# lgt Phosphatidylglycerol--prolipoprotein diacylglyceryl transferase, Pseudomonas aeruginosa

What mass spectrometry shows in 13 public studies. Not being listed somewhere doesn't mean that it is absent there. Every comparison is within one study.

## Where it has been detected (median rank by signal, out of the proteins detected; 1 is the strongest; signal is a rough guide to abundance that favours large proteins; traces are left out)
• cultured cells (Pseudomonas aeruginosa with Pseudomonas phage WCHPA-P1)	no. 480 of 3400 (1 study)
• cultured cells (Pseudomonas aeruginosa with Pseudomonas phage phiKZ)	no. 1500 of 3300 (1 study)
• cultured cells	no. 1500 of 3100 (10 studies, middle half 1400 to 2000)
• intracellular in epithelial cells (Pseudomonas aeruginosa with Homo sapiens)	no. 1900 of 4200 (1 study)

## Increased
• 10 µM calprotectin vs untreated [Pseudomonas aeruginosa PA14 cells grown in metal-replete chemically defined medium]: 1.7x (n=5)
• carbenicillin (4 h) vs untreated 4 h control [Pseudomonas aeruginosa clinical isolate LESB58 grown in cation-adjusted Mueller-Hinton broth]: 2.3x (n=4)
• nutrient-replete growth vs 48 h nitrogen starvation [Pseudomonas aeruginosa UCBPP-PA14 cells in MOPS minimal medium]: 2.3x (n=4)
• 3 h vs 1 h of growth [Pseudomonas aeruginosa PA14 liquid cultures]: 2.6x (n=4)